== TG 61:9 ==

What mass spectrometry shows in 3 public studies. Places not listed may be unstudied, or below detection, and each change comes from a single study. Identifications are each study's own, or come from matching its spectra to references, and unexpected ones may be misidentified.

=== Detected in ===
- liver (Mus musculus) | 2 studies
- inguinal adipose tissue (Mus musculus) | 1 study
- perigonadal adipose tissue (Mus musculus) | 1 study